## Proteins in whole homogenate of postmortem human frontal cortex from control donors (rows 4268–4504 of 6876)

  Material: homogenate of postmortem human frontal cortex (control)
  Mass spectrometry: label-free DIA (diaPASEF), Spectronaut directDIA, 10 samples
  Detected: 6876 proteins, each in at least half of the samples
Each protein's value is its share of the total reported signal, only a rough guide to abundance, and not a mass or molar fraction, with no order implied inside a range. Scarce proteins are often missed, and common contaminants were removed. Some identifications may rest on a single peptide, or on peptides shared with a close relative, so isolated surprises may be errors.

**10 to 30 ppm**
gene	accession	protein
ACACB	O00763	Acetyl-CoA carboxylase 2
ACSS2	Q9NR19	Acetyl-coenzyme A synthetase, cytoplasmic
AIF1L	Q9BQI0	Allograft inflammatory factor 1-like
APLP2	Q06481	Amyloid beta precursor like protein 2
ARB2A	Q8WUF8	Cotranscriptional regulator ARB2A
ARID4B	Q4LE39	AT-rich interactive domain-containing protein 4B
ARL6IP4	Q66PJ3	ADP-ribosylation factor-like protein 6-interacting protein 4
ARMC10	Q8N2F6	Armadillo repeat-containing protein 10
ART3	Q13508	Ecto-ADP-ribosyltransferase 3
ATG13	O75143	Autophagy-related protein 13
BMPR2	Q13873	Bone morphogenetic protein receptor type-2
CCDC28A	Q8IWP9	Coiled-coil domain-containing protein 28A
CCN2	P29279	CCN family member 2
CELSR2	Q9HCU4	Cadherin EGF LAG seven-pass G-type receptor 2
CISD3	P0C7P0	CDGSH iron-sulfur domain-containing protein 3, mitochondrial
CKAP4	Q07065	Cytoskeleton-associated protein 4
CLEC3B	P05452	Tetranectin
CLPX	O76031	ATP-dependent clpX-like chaperone, mitochondrial
COG8	Q96MW5	Conserved oligomeric Golgi complex subunit 8
CPM	P14384	Carboxypeptidase M
CSTF3	Q12996	Cleavage stimulation factor subunit 3
CYBB	P04839	NADPH oxidase 2
DDX46	Q7L014	Probable ATP-dependent RNA helicase DDX46
DLGAP2	Q9P1A6	Disks large-associated protein 2
EIF5A2	Q9GZV4	Eukaryotic translation initiation factor 5A-2
ELP4	Q96EB1	Elongator complex protein 4
EMC8	O43402	ER membrane protein complex subunit 8
FAM50A	Q14320	Protein FAM50A
FAM98C	Q17RN3	Protein FAM98C
FBP1	P09467	Fructose-1,6-bisphosphatase 1
FGFR3	P22607	Fibroblast growth factor receptor 3
FMOD	Q06828	Fibromodulin
FOLH1	Q04609	Glutamate carboxypeptidase 2
FOXK1	P85037	Forkhead box protein K1
FRK	P42685	Tyrosine-protein kinase FRK
GCHFR	P30047	GTP cyclohydrolase 1 feedback regulatory protein
GCN1	Q92616	Stalled ribosome sensor GCN1
GOSR1	O95249	Golgi SNAP receptor complex member 1
GPR26	Q8NDV2	G-protein coupled receptor 26
GRIN2B	Q13224	Glutamate receptor ionotropic, NMDA 2B
GRIPAP1	Q4V328	GRIP1-associated protein 1
HERC1	Q15751	Probable E3 ubiquitin-protein ligase HERC1
ICA1L	Q8NDH6	Islet cell autoantigen 1-like protein
ICAM1	P05362	Intercellular adhesion molecule 1
INPP4B	O15327	Inositol polyphosphate 4-phosphatase type II
INPP5K	Q9BT40	Inositol polyphosphate 5-phosphatase K
IQSEC3	Q9UPP2	IQ motif and SEC7 domain-containing protein 3
KCNIP4	Q6PIL6	Kv channel-interacting protein 4
KCTD1	Q719H9	BTB/POZ domain-containing protein KCTD1
LAMB2	P55268	Laminin subunit beta-2
LINGO2	Q7L985	Leucine-rich repeat and immunoglobulin-like domain-containing nogo receptor-interacting protein 2
LRRC8A	Q8IWT6	Volume-regulated anion channel subunit LRRC8A
LRRTM1	Q86UE6	Leucine-rich repeat transmembrane neuronal protein 1
MAN2B2	Q9Y2E5	Epididymis-specific alpha-mannosidase
MORF4L2	Q15014	Mortality factor 4-like protein 2
MRPL23	Q16540	Large ribosomal subunit protein uL23m
MRPL34	Q9BQ48	Large ribosomal subunit protein bL34m
MT-ATP6	P00846	ATP synthase F(0) complex subunit a
NDUFAF6	Q330K2	NADH dehydrogenase (ubiquinone) complex I, assembly factor 6
NPDC1	Q9NQX5	Neural proliferation differentiation and control protein 1
NPM2	Q86SE8	Nucleoplasmin-2
NTNG1	Q9Y2I2	Netrin-G1
NTRK3	Q16288	NT-3 growth factor receptor
NUDT12	Q9BQG2	NAD-capped RNA hydrolase NUDT12
NUP155	O75694	Nuclear pore complex protein Nup155
NUP35	Q8NFH5	Nucleoporin NUP35
NUP54	Q7Z3B4	Nucleoporin p54
NUP88	Q99567	Nuclear pore complex protein Nup88
NXF1	Q9UBU9	Nuclear RNA export factor 1
NXN	Q6DKJ4	Nucleoredoxin
OSBPL8	Q9BZF1	Oxysterol-binding protein-related protein 8
P2RY12	Q9H244	P2Y purinoceptor 12
PAK1IP1	Q9NWT1	p21-activated protein kinase-interacting protein 1
PAXX	Q9BUH6	Protein PAXX
PBLD	P30039	Phenazine biosynthesis-like domain-containing protein
PCDHGA6	Q9Y5G7	Protocadherin gamma-A6
PGPEP1	Q9NXJ5	Pyroglutamyl-peptidase 1
PIK3R4	Q99570	Phosphoinositide 3-kinase regulatory subunit 4
PIP4P1	Q86T03	Type 1 phosphatidylinositol 4,5-bisphosphate 4-phosphatase
PITPNM3	Q9BZ71	Membrane-associated phosphatidylinositol transfer protein 3
PLEKHF2	Q9H8W4	Pleckstrin homology domain-containing family F member 2
PLRG1	O43660	Pleiotropic regulator 1
PLXDC2	Q6UX71	Plexin domain-containing protein 2
PLXNC1	O60486	Plexin-C1
PTEN	P60484	Phosphatidylinositol 3,4,5-trisphosphate 3-phosphatase and dual-specificity protein phosphatase PTEN
Q6ZSR9	Q6ZSR9	Uncharacterized protein FLJ45252
RCOR3	Q9P2K3	REST corepressor 3
RGMA	Q96B86	Repulsive guidance molecule A
RPS6KA3	P51812	Ribosomal protein S6 kinase alpha-3
S100A16	Q96FQ6	Protein S100-A16
SATB2	Q9UPW6	DNA-binding protein SATB2
SEH1L	Q96EE3	Nucleoporin SEH1
SERAC1	Q96JX3	Protein SERAC1
SGCD	Q92629	Delta-sarcoglycan
SLC16A1	P53985	Monocarboxylate transporter 1
SLIT2	O94813	Slit homolog 2 protein
SMYD5	Q6GMV2	Protein-lysine N-trimethyltransferase SMYD5
SQOR	Q9Y6N5	Sulfide:quinone oxidoreductase, mitochondrial
STIM1	Q13586	Stromal interaction molecule 1
TAOK2	Q9UL54	Serine/threonine-protein kinase TAO2
TBC1D14	Q9P2M4	TBC1 domain family member 14
TCEAL5	Q5H9L2	Transcription elongation factor A protein-like 5
TLE4	Q04727	Transducin-like enhancer protein 4
TMEM233	B4DJY2	Transmembrane protein 233
TMX2	Q9Y320	Thioredoxin-related transmembrane protein 2
TNKS1BP1	Q9C0C2	182 kDa tankyrase-1-binding protein
TRIP10	Q15642	Cdc42-interacting protein 4
TRMT112	Q9UI30	Multifunctional methyltransferase subunit TRM112-like protein
TTC39B	Q5VTQ0	Tetratricopeptide repeat protein 39B
TTC39C	Q8N584	Tetratricopeptide repeat protein 39C
TXNDC5	Q8NBS9	Thioredoxin domain-containing protein 5
UBXN4	Q92575	UBX domain-containing protein 4
UBXN7	O94888	UBX domain-containing protein 7
USP12	O75317	Ubiquitin carboxyl-terminal hydrolase 12
USP32	Q8NFA0	Ubiquitin carboxyl-terminal hydrolase 32
ZFAND1	Q8TCF1	AN1-type zinc finger protein 1
ZRANB2	O95218	Zinc finger Ran-binding domain-containing protein 2

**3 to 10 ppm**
gene name	accession	protein
ABI3	Q9P2A4	ABI gene family member 3
ABL2	P42684	Tyrosine-protein kinase ABL2
ACE	P12821	Angiotensin-converting enzyme
ADGRB2	O60241	Adhesion G protein-coupled receptor B2
AGK	Q53H12	Acylglycerol kinase, mitochondrial
ANAPC7	Q9UJX3	Anaphase-promoting complex subunit 7
ARFGEF3	Q5TH69	Brefeldin A-inhibited guanine nucleotide-exchange protein 3
ARL1	P40616	ADP-ribosylation factor-like protein 1
ASTN2	O75129	Astrotactin-2
BRINP2	Q9C0B6	BMP/retinoic acid-inducible neural-specific protein 2
CA14	Q9ULX7	Carbonic anhydrase 14
CD46	P15529	Membrane cofactor protein
CDK9	P50750	Cyclin-dependent kinase 9
CLSTN3	Q9BQT9	Calsyntenin-3
CMPK2	Q5EBM0	UMP-CMP kinase 2, mitochondrial
COL1A2	P08123	Collagen alpha-2(I) chain
COL6A3	P12111	Collagen alpha-3(VI) chain
CPEB3	Q8NE35	Cytoplasmic polyadenylation element-binding protein 3
DCAF8	Q5TAQ9	DDB1- and CUL4-associated factor 8
DHCR7	Q9UBM7	7-dehydrocholesterol reductase
DHX29	Q7Z478	ATP-dependent RNA helicase DHX29
DNAJC10	Q8IXB1	DnaJ homolog subfamily C member 10
DPH2	Q9BQC3	2-(3-amino-3-carboxypropyl)histidine synthase subunit 2
EEIG2	Q5T8I3	EEIG family member 2
EXOSC6	Q5RKV6	Exosome complex component MTR3
FAM131B	Q86XD5	Protein FAM131B
FRMD5	Q7Z6J6	FERM domain-containing protein 5
GDE1	Q9NZC3	Glycerophosphodiester phosphodiesterase 1
GDPD3	Q7L5L3	Lysophospholipase D GDPD3
GFRA1	P56159	GDNF family receptor alpha-1
GGACT	Q9BVM4	Gamma-glutamylaminecyclotransferase
GUSB	P08236	Beta-glucuronidase
HYPK	Q9NX55	Huntingtin-interacting protein K
IL36G	Q9NZH8	Interleukin-36 gamma
INF2	Q27J81	Inverted formin-2
INSR	P06213	Insulin receptor
ITIH3	Q06033	Inter-alpha-trypsin inhibitor heavy chain H3
JPT2	Q9H910	Jupiter microtubule associated homolog 2
LAMC1	P11047	Laminin subunit gamma-1
LARP6	Q9BRS8	La-related protein 6
LRCH2	Q5VUJ6	Leucine-rich repeat and calponin homology domain-containing protein 2
LRRC73	Q5JTD7	Leucine-rich repeat-containing protein 73
LSM14B	Q9BX40	Protein LSM14 homolog B
MAP2K6	P52564	Dual specificity mitogen-activated protein kinase kinase 6
MFSD4A	Q8N468	Major facilitator superfamily domain-containing protein 4A
Mgu	P10746	Uroporphyrinogen-III synthase
MOAP1	Q96BY2	Modulator of apoptosis 1
MOBP	Q13875	Myelin-associated oligodendrocyte basic protein
MORN4	Q8NDC4	MORN repeat-containing protein 4
MPP7	Q5T2T1	MAGUK p55 subfamily member 7
MRPL47	Q9HD33	Large ribosomal subunit protein uL29m
MRPL55	Q7Z7F7	Large ribosomal subunit protein mL55
MRPS11	P82912	Small ribosomal subunit protein uS11m
MRPS14	O60783	Small ribosomal subunit protein uS14m
MRPS2	Q9Y399	Small ribosomal subunit protein uS2m
MTHFR	P42898	Methylenetetrahydrofolate reductase (NADPH)
MYO1D	O94832	Unconventional myosin-Id
NAV2	Q8IVL1	Neuron navigator 2
NES	P48681	Nestin
NF2	P35240	Merlin
NFIX	Q14938	Nuclear factor 1 X-type
NIBAN2	Q96TA1	Protein Niban 2
NMRAL1	Q9HBL8	NmrA-like family domain-containing protein 1
NOP10	Q9NPE3	H/ACA ribonucleoprotein complex subunit 3
NSDHL	Q15738	Sterol-4-alpha-carboxylate 3-dehydrogenase, decarboxylating
OLFML3	Q9NRN5	Olfactomedin-like protein 3
OVCA2	Q8WZ82	Esterase OVCA2
PANK1	Q8TE04	Pantothenate kinase 1
PARS2	Q7L3T8	Probable proline--tRNA ligase, mitochondrial
PBDC1	Q9BVG4	Protein PBDC1
PDCL	Q13371	Phosducin-like protein
PDLIM7	Q9NR12	PDZ and LIM domain protein 7
PHF14	O94880	PHD finger protein 14
PLCB4	Q15147	1-phosphatidylinositol 4,5-bisphosphate phosphodiesterase beta-4
PLIN4	Q96Q06	Perilipin-4
PLSCR3	Q9NRY6	Phospholipid scramblase 3
POLDIP3	Q9BY77	Polymerase delta-interacting protein 3
PPIL4	Q8WUA2	Peptidyl-prolyl cis-trans isomerase-like 4
PRKAG2	Q9UGJ0	5'-AMP-activated protein kinase subunit gamma-2
PRPF38B	Q5VTL8	Pre-mRNA-splicing factor 38B
PTPRC	P08575	Receptor-type tyrosine-protein phosphatase C
QSOX1	O00391	Sulfhydryl oxidase 1
R3HDM2	Q9Y2K5	R3H domain-containing protein 2
RAB22A	Q9UL26	Ras-related protein Rab-22A
RBFOX3	A6NFN3	RNA binding protein fox-1 homolog 3
RBM42	Q9BTD8	RNA-binding protein 42
RC3H2	Q9HBD1	Roquin-2
RSRC2	Q7L4I2	Arginine/serine-rich coiled-coil protein 2
RTL8C	A6ZKI3	Retrotransposon Gag-like protein 8C
RTN4RL1	Q86UN2	Reticulon-4 receptor-like 1
SCGB1D2	O95969	Secretoglobin family 1D member 2
SEMA4C	Q9C0C4	Semaphorin-4C
SH2D5	Q6ZV89	SH2 domain-containing protein 5
SKIC2	Q15477	Superkiller complex protein 2
SLC25A46	Q96AG3	Mitochondrial outer membrane protein SLC25A46
SLITRK5	O94991	SLIT and NTRK-like protein 5
SNUPN	O95149	Snurportin-1
SNX7	Q9UNH6	Sorting nexin-7
SORL1	Q92673	Sortilin-related receptor
SRPK1	Q96SB4	SRSF protein kinase 1
SSR4	P51571	Translocon-associated protein subunit delta
STON2	Q8WXE9	Stonin-2
STS	P08842	Steryl-sulfatase
TAOK3	Q9H2K8	Serine/threonine-protein kinase TAO3
TCTN1	Q2MV58	Tectonic-1
TFCP2	Q12800	Alpha-globin transcription factor CP2
TFE3	P19532	Transcription factor E3
THOC1	Q96FV9	THO complex subunit 1
TLNRD1	Q9H1K6	Talin rod domain-containing protein 1
TMCC1	O94876	Transmembrane and coiled-coil domains protein 1
TRHDE	Q9UKU6	Thyrotropin-releasing hormone-degrading ectoenzyme
TRIM47	Q96LD4	E3 ubiquitin-protein ligase TRIM47
TTC28	Q96AY4	Tetratricopeptide repeat protein 28
UPF2	Q9HAU5	Regulator of nonsense transcripts 2
UQCR11	O14957	Cytochrome b-c1 complex subunit 10
USP11	P51784	Ubiquitin carboxyl-terminal hydrolase 11
USP19	O94966	Ubiquitin carboxyl-terminal hydrolase 19
USP31	Q70CQ4	Ubiquitin carboxyl-terminal hydrolase 31
WDFY3	Q8IZQ1	WD repeat and FYVE domain-containing protein 3
ZZEF1	O43149	Zinc finger ZZ-type and EF-hand domain-containing protein 1